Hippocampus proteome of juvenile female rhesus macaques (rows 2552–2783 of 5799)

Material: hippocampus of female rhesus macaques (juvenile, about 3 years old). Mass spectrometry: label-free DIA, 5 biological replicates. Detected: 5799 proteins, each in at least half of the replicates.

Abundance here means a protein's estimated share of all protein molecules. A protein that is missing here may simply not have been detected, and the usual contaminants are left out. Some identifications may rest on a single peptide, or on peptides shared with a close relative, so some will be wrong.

2552. Engulfment and cell motility 2 (ELMO2) [F7FUN1]  16 ppm
2553. Cytoplasmic FMR1-interacting protein 1 isoform a (CYFIP1) [H9F9R7]  16 ppm
2554. Dipeptidyl peptidase like 10 (DPP10) [A0A1D5Q3L7]  16 ppm
2555. Histone deacetylase 2 (HDAC2) [H9EPU4]  16 ppm
2556. Transcription initiation factor TFIID subunit 4B (TAF4B) [H9FET3]  16 ppm
2557. Trafficking protein particle complex subunit 6B (TRAPPC6B) [A0A1D5Q1H0]  16 ppm
2558. palmitoyl-CoA hydrolase (ACOT4) [A0A1D5RFZ2]  16 ppm
2559. Disco interacting A (DIP2A) [F7API0]  16 ppm
2560. Exportin-T (XPOT) [F7DBX8]  16 ppm
2561. F7GSN5  16 ppm
2562. Unc-13 homolog B (UNC13B) [A0A1D5QDA2]  16 ppm
2563. Craniofacial development protein 1 (CFDP1) [A0A1D5QYZ3]  16 ppm
2564. A0A1D5QHE4  16 ppm
2565. Nipsnap homolog 3B (NIPSNAP3B) [A0A1D5QMY7]  16 ppm
2566. G7MJ16  16 ppm
2567. F6XY31  16 ppm
2568. Purine-rich element-binding protein gamma (EGK_18828) [G7MZ23]  16 ppm
2569. A0A1D5QRK9  16 ppm
2570. Fibrillarin (FBL) [A0A1D5RDW4]  16 ppm
2571. A0A1D5RAI8  16 ppm
2572. Casein kinase II subunit alpha (CSNK2A2) [H9ENR6]  16 ppm
2573. A0A1D5QHP7  16 ppm
2574. Ubiquitin carboxyl-terminal hydrolase 19 (USP19) [F7GZU8]  16 ppm
2575. STAM-binding protein (STAMBP) [F6XZX0]  16 ppm
2576. A0A1D5R6Q4  16 ppm
2577. Protein disulfide-isomerase TMX3 (TMX3) [A0A1D5QES2]  16 ppm
2578. Disco interacting B (DIP2B) [G7N6Z1]  16 ppm
2579. Clustered mitochondria protein homolog (CLUH) [A0A1D5QEG3]  16 ppm
2580. A0A1D5RHM5  16 ppm
2581. A0A1D5RA11  16 ppm
2582. Acetyl-coenzyme A synthetase, cytoplasmic (ACSS2) [F7EMD9]  16 ppm
2583. UDP-N-acetylhexosamine pyrophosphorylase (UAP1) [F7CXU2]  16 ppm
2584. Thioredoxin, mitochondrial (TXN2) [G7N3Q8]  16 ppm
2585. Heat shock protein beta-8 (HSPB8) [F7HTN7]  16 ppm
2586. GSK3B interacting protein (GSKIP) [F7FES1]  16 ppm
2587. Centromere protein V like 3 (CENPVL3) [F7CUC3]  16 ppm
2588. A0A1D5QGZ9  16 ppm
2589. Torsin-1A-interacting protein 1 (EGK_01892) [G7MF61]  16 ppm
2590. Tetratricopeptide repeat domain 39C (TTC39C) [A0A1D5R7K8]  16 ppm
2591. Thymocyte nuclear protein 1 (EGK_07118) [G7ND69]  16 ppm
2592. Glutamate decarboxylase 1 (GAD1) [G7N8A4]  16 ppm
2593. Nicalin (NCLN) [H9EQB1]  16 ppm
2594. NOVA alternative splicing regulator 1 (NOVA1) [F6ZSR6]  16 ppm
2595. WD repeat and FYVE domain-containing protein 1 (WDFY1) [G7N920]  16 ppm
2596. Eukaryotic translation initiation factor 3 subunit D (EIF3D) [A0A1D5Q459]  16 ppm
2597. Actin, alpha skeletal muscle (ACTA1) [H9FLM8]  16 ppm
2598. Voltage-dependent L-type calcium channel subunit beta-2 (CACNB2) [F6SWF4]  16 ppm
2599. A0A1D5RFU5  16 ppm
2600. A0A1D5Q6T3  16 ppm
2601. Basement membrane-specific heparan sulfate proteoglycan core protein (EGK_00344) [G7MHF2]  16 ppm
2602. Peroxisomal biosis factor 11 beta (PEX11B) [F7GPR9]  15 ppm
2603. Urea transporter (SLC14A1) [F7GPB9]  15 ppm
2604. Phosphatidylglycerophosphatase and protein-tyrosine phosphatase 1 (PTPMT1) [F6ZLY2]  15 ppm
2605. F6WI08  15 ppm
2606. Fibrinogen gamma chain (EGK_16177) [F6UYY8]  15 ppm
2607. Bifunctional glutamate/proline--tRNA ligase (EGK_01643) [G7MEJ1]  15 ppm
2608. F6XUH3  15 ppm
2609. Developmentally regulated GTP binding protein 1 (DRG1) [A0A1D5QD80]  15 ppm
2610. Heat shock protein family A (Hsp70) member 12B (HSPA12B) [F7HNZ6]  15 ppm
2611. A0A1D5R787  15 ppm
2612. Kinesin-like protein (KIF3A) [F7BR30]  15 ppm
2613. small monomeric GTPase (RAB33A) [G7NRE5]  15 ppm
2614. A0A1D5Q6A8  15 ppm
2615. Neuronal pentraxin 2 (NPTX2) [F7H281]  15 ppm
2616. Mitochondrial adenyl nucleotide antiporter SLC25A25 (SLC25A25) [F6W020]  15 ppm
2617. Nicastrin (NCSTN) [F7EHT7]  15 ppm
2618. glyceraldehyde-3-phosphate dehydrogenase (phosphorylating) (Q6IUG3)  15 ppm
2619. 40-kDa huntingtin-associated protein (F7A2P7)  15 ppm
2620. Cytokine-like nuclear factor N-PAC (GLYR1) [F6RYZ5]  15 ppm
2621. UDP-glucose ceramide glucosyltransferase-like 1 (UGGT1) [F7DV55]  15 ppm
2622. Calcipressin-1 (RCAN1) [F6Q8Z0]  15 ppm
2623. PEST proteolytic signal-containing nuclear protein (PCNP) [F6R4G2]  15 ppm
2624. Large ribosomal subunit protein mL49 (MRPL49) [F6ZWE1]  15 ppm
2625. Voltage-dependent P/Q-type calcium channel subunit alpha (CACNA1A) [F7ETU0]  15 ppm
2626. Sorting nexin-30 (SNX30) [F7GDT2]  15 ppm
2627. Complement decay-accelerating factor (CD55) [Q9MYJ3]  15 ppm
2628. Synemin (SYNM) [F7C3M5]  15 ppm
2629. Heterogeneous nuclear ribonucleoprotein F (HNRNPF) [F6UEF5]  15 ppm
2630. small monomeric GTPase (RAB8A) [F7AVY7]  15 ppm
2631. Ubiquitin carboxyl-terminal hydrolase CYLD (CYLD) [F6VMX6]  15 ppm
2632. calcium/calmodulin-dependent protein kinase (CAMKK1) [A0A1D5Q8Y8]  15 ppm
2633. Aldehyde dehydrogenase (ALDH3A1) [A0A1D5QSR3]  15 ppm
2634. Basic leucine zipper and W2 domains 1 (BZW1) [F6ZFX8]  15 ppm
2635. A0A1D5Q7X9  15 ppm
2636. Phosphopantothenate--cysteine ligase (EGK_00637) [G7MGC6]  15 ppm, detected in 3 of 5
2637. F7H398  15 ppm
2638. Cytochrome b5 (CYB5A) [A0A1D5Q2B7]  15 ppm
2639. Hermansky-Pudlak syndrome 3 protein homolog (HPS3) [F7GFB8]  15 ppm, detected in 4 of 5
2640. Diacylglycerol kinase (DGKG) [F6RTT0]  15 ppm
2641. A0A1D5QBY4  15 ppm
2642. Protein phosphatase 1F (PPM1F) [F7GFC1]  15 ppm
2643. Sec1 family domain-containing protein 1 (SCFD1) [F7CB41]  15 ppm
2644. Guanine nucleotide-binding protein subunit gamma (GNG12) [I0FMD9]  15 ppm
2645. Rab11 family-interacting protein 5 (RAB11FIP5) [H9FSR0]  15 ppm
2646. A0A1D5Q9E7  15 ppm
2647. Armadillo repeat-containing X-linked protein 3 (ARMCX3) [F6RKR8]  15 ppm
2648. NEDD8-activating enzyme E1 regulatory subunit (NAE1) [F6RFF8]  15 ppm
2649. Phosphoglycerate mutase (BPGM) [H9ER39]  15 ppm
2650. DLG associated protein 4 (DLGAP4) [F7GF82]  15 ppm
2651. Vesicle associated membrane protein 3 (VAMP3) [F6YMH2]  15 ppm
2652. A0A1D5RGJ9  15 ppm
2653. Tubulin-specific chaperone E (TBCE) [G7MFP1]  15 ppm
2654. A0A1D5QWM5  15 ppm
2655. A0A1D5QEU0  15 ppm
2656. Tripartite motif-containing protein 46 (TRIM46) [A0A1D5QTE4]  15 ppm
2657. small monomeric GTPase (RAB9B) [F6WKY9]  15 ppm
2658. SRSF protein kinase 2 (SRPK2) [A0A1D5Q4Z0]  15 ppm
2659. F7GLR3  15 ppm
2660. Rho guanine nucleotide exchange factor 9 (ARHGEF9) [A0A1D5Q059]  15 ppm
2661. F7GMV9  15 ppm
2662. NADH-ubiquinone oxidoreductase chain 4 (ND4) [Q6IYG9]  15 ppm
2663. Probable proline--tRNA ligase, mitochondrial (PARS2) [F6YZE4]  15 ppm
2664. Netrin receptor DCC (DCC) [F6RRI0]  15 ppm
2665. FAD-dependent oxidoreductase domain-containing protein 1 (FOXRED1) [F7HSU5]  15 ppm
2666. Osteoclast-stimulating factor 1 (OSTF1) [F7D3T7]  15 ppm
2667. LYR motif-containing protein 4 isoform 1 (LYRM4) [H9FMX8]  15 ppm
2668. Stomatin (EGK_07364) [G7NG13]  15 ppm
2669. Uroporphyrinogen decarboxylase (UROD) [G7MGP2]  15 ppm
2670. GTPase-activating protein and VPS9 domain-containing protein 1 (GAPVD1) [F6TBD5]  15 ppm
2671. Arf-GAP domain and FG repeat-containing protein 1 (AGFG1) [A0A1D5Q2I2]  15 ppm
2672. Histone-lysine N-methyltransferase SMYD3 (SMYD3) [H9ETM0]  15 ppm
2673. Engulfment and cell motility 1 (ELMO1) [F7DM33]  15 ppm
2674. protein-tyrosine-phosphatase (PTP4A1) [H9ENR5]  15 ppm
2675. peptidylprolyl isomerase (FKBP1B) [F7EP21]  15 ppm
2676. Copine-7 (CPNE7) [I2CYK5]  15 ppm
2677. Vacuolar protein sorting-associated protein 16 homolog (VPS16) [F7CSJ5]  15 ppm
2678. A0A1D5QMB6  15 ppm
2679. Serine/threonine-protein phosphatase (PPP1CC) [F7GFT6]  15 ppm
2680. A0A1D5QLA2  15 ppm
2681. LYR motif containing 1 (LYRM1) [F7AIT7]  15 ppm
2682. Pyruvate dehydrogenase phosphatase regulatory subunit, mitochondrial (PDPR) [F6RY22]  15 ppm
2683. A0A1D5QG92  15 ppm
2684. Coatomer subunit gamma (COPG1) [F6Z238]  15 ppm
2685. Acireductone dioxygenase (ADI1) [F6QS54]  15 ppm
2686. CACN subunit beta associated regulatory protein (CBARP) [F6QJ88]  15 ppm
2687. Nuclear receptor coactivator 7 isoform 2 (NCOA7) [H9EVQ8]  15 ppm
2688. Ubiquitin like 4A (UBL4A) [F7FHB2]  15 ppm
2689. MICOS complex subunit (APOOL) [A0A1D5R6P0]  15 ppm
2690. A0A1D5QC73  15 ppm
2691. F6VVF5  15 ppm
2692. Cysteine protease (ATG4B) [H9FN11]  15 ppm
2693. Mitochondrial ribosomal protein S28 (MRPS28) [F6Z4T0]  15 ppm
2694. Beta-galactosidase (GLB1) [A0A1D5QY12]  15 ppm
2695. A0A1D5QIR6  15 ppm
2696. Sodium/potassium-transporting ATPase subunit beta-1-interacting protein (NKAIN3) [F7E4Y2]  15 ppm
2697. aldehyde dehydrogenase (NAD(+)) (ALDH1B1) [F7H5N9]  14 ppm
2698. Sodium-coupled neutral amino acid transporter 3 (SLC38A3) [F6R9U7]  14 ppm
2699. F6QPG9  14 ppm
2700. ER membrane protein complex subunit 6 (EMC6) [F7E3H9]  14 ppm
2701. Transmembrane protein 97 (TMEM97) [G7NGI6]  14 ppm
2702. HECT-type E3 ubiquitin transferase (HERC4) [F7FBK1]  14 ppm
2703. NMDA receptor synaptonuclear signaling and neuronal migration factor (NSMF) [F7B8J7]  14 ppm
2704. Protein phosphatase 1 regulatory subunit 14 (PPP1R14C) [F7H817]  14 ppm
2705. Alanyl-tRNA editing protein Aarsd1 (PTGES3L) [F6PQH0]  14 ppm
2706. Small nuclear ribonucleoprotein polypeptide A' (SNRPA1) [F7H780]  14 ppm
2707. Receptor-type tyrosine-protein phosphatase F (PTPRF) [A0A1D5REK9]  14 ppm
2708. Shroom family member 2 (SHROOM2) [F7HNU4]  14 ppm
2709. Deoxyuridine 5'-triphosphate nucleotidohydrolase (DUT) [H9FQV9]  14 ppm
2710. Tubulin--tyrosine ligase (POLR1B) [F7A8R9]  14 ppm
2711. Mitochondrial-processing peptidase subunit alpha (PMPCA) [F7DRX8]  14 ppm
2712. Thiol methyltransferase 1A (TMT1A) [F6X1K2]  14 ppm
2713. A0A1D5QE57  14 ppm
2714. histidine--tRNA ligase (HARS2) [A0A1D5R5C8]  14 ppm
2715. A0A1D5QRF0  14 ppm
2716. Chromobox 1 (CBX1) [F7GRX5]  14 ppm
2717. A0A1D5QLH9  14 ppm, detected in 4 of 5
2718. Aminoacyl tRNA synthase complex-interacting multifunctional protein 2 (AIMP2) [F7F130]  14 ppm
2719. Chondroitin sulfate proteoglycan 5 (CSPG5) [F7BKT3]  14 ppm
2720. Nuclear distribution protein nudE-like 1 (NDEL1) [F6T3W7]  14 ppm
2721. F6SQZ8  14 ppm
2722. A0A1D5RJ46  14 ppm
2723. Pyridoxal-dependent decarboxylase domain-containing protein 1 (PDXDC1) [A0A1D5Q336]  14 ppm
2724. Gamma-glutamylaminecyclotransferase (GGACT) [F7GFS1]  14 ppm
2725. Endoribonuclease Dicer (DICER1) [F6SLC3]  14 ppm
2726. Ankyrin repeat domain 29 (ANKRD29) [F6WGY8]  14 ppm
2727. Small ribosomal subunit protein mS27 (MRPS27) [A0A1D5R0Z4]  14 ppm
2728. Vacuolar protein sorting-associated protein 53 homolog (VPS53) [I2CTH9]  14 ppm
2729. Mitochondrial import inner membrane translocase subunit TIM44 (TIMM44) [F7HS29]  14 ppm
2730. Aminopeptidase B (RNPEP) [A0A1D5Q912]  14 ppm
2731. A0A1D5QHE7  14 ppm
2732. A0A1D5QFQ1  14 ppm
2733. Double C2-like domain-containing protein (EGK_12664) [G7NQJ1]  14 ppm
2734. SLIT-ROBO Rho GTPase-activating protein 2 (SRGAP2) [G7MER6]  14 ppm
2735. Ragulator complex protein LAMTOR1 (LAMTOR1) [F6V8N1]  14 ppm
2736. 116 kDa U5 small nuclear ribonucleoprotein component (EFTUD2) [G7NIZ0]  14 ppm
2737. Nuclear migration protein nudC (NUDC) [H9Z4J0]  14 ppm
2738. Cleavage and polyadenylation specificity factor subunit 7 (CPSF7) [A0A1D5QDE6]  14 ppm
2739. Regulator of microtubule dynamics protein 3 (FAM82A2) [H9ZAR0]  14 ppm
2740. BolA-like protein 2 (BOLA2) [H9F2J9]  14 ppm
2741. Protein cereblon (CRBN) [A0A1D5R5B6]  14 ppm
2742. 2-oxoisovalerate dehydrogenase subunit alpha (ERICH4) [F6Z1E5]  14 ppm
2743. A0A1D5R7B1  14 ppm
2744. A0A1D5Q3M7  14 ppm
2745. Dedicator of cytokinesis 9 (DOCK9) [A0A1D5QZI6]  14 ppm
2746. CRIB domain-containing protein (EGK_03017) [G7N3S8]  14 ppm
2747. Sorting nexin (SNX6) [F7FEN7]  14 ppm
2748. Sideroflexin-4 (SFXN4) [H9FPQ8]  14 ppm
2749. Sorting nexin-4 (SNX4) [F6TZZ6]  14 ppm
2750. A0A1D5QB90  14 ppm
2751. non-specific serine/threonine protein kinase (WNK2) [F6RC61]  14 ppm
2752. U5 small nuclear ribonucleoprotein 200 kDa helicase (SNRNP200) [I0FQ43]  14 ppm
2753. Phosphorylase b kinase regulatory subunit (PHKB) [F6RC36]  14 ppm
2754. Vacuolar protein sorting-associated protein 18 homolog (VPS18) [F7G761]  14 ppm
2755. WD40 repeat-containing protein SMU1 (SMU1) [F6WPA8]  14 ppm
2756. NAD-dependent protein deacylase sirtuin-5, mitochondrial (SIRT5) [F7EZ68]  14 ppm
2757. Cell division cycle 5-like protein (CDC5L) [F7BX98]  14 ppm
2758. Uncharacterized protein (EGK_12540) [G7NPQ9]  14 ppm
2759. Early endosome antigen 1 (EEA1) [A0A1D5RFK5]  14 ppm
2760. PALM2 and AKAP2 fusion (PALM2AKAP2) [F7C0F7]  14 ppm
2761. WD repeat and FYVE domain-containing protein 3 (WDFY3) [A0A1D5QGT9]  14 ppm
2762. Derlin (DERL1) [A0A1D5QL17]  14 ppm, detected in 3 of 5
2763. non-specific serine/threonine protein kinase (TNIK) [H9FRM1]  14 ppm
2764. Serine/arginine-rich splicing factor 10 (EGK_00378) [G7MHN1]  14 ppm
2765. Very-long-chain 3-oxoacyl-CoA reductase (EGK_06335) [G7NDJ4]  14 ppm
2766. Vacuolar protein sorting 13 homolog C (VPS13C) [F7D6L4]  14 ppm
2767. A0A1D5RHL4  14 ppm
2768. DCN1-like protein (DCUN1D1) [A0A1D5R3Q5]  14 ppm
2769. GTP-binding protein REM 2 (EGK_18007) [G7MX27]  14 ppm
2770. Protein flightless-1 homolog (FLII) [A0A1D5RH73]  14 ppm
2771. Myotubularin related protein 6 (MTMR6) [F6XZI9]  14 ppm
2772. T-cell immunomodulatory protein (EGK_12750) [G7NP90]  14 ppm
2773. Uridine diphosphate glucose pyrophosphatase NUDT14 (EGK_18609) [F6RM61]  14 ppm
2774. Papilin (PAPLN) [F6WT50]  14 ppm
2775. ATP synthase mitochondrial F1 complex assembly factor 1 isoform 1 (ATPAF1) [H9F4M9]  14 ppm
2776. Protein kinase C-binding protein NELL2 (NELL2) [F7GWK3]  14 ppm
2777. A0A1D5RFB4  14 ppm
2778. A0A1D5R975  14 ppm
2779. A0A1D5QYT5  14 ppm
2780. KIAA1549 (KIAA1549) [F7HS00]  14 ppm
2781. Glutathione S-transferase (GSTM4) [A0A023JCG3]  14 ppm
2782. F6XD71  14 ppm
2783. Short-chain specific acyl-CoA dehydrogenase, mitochondrial (ACADS) [F6TRA8]  14 ppm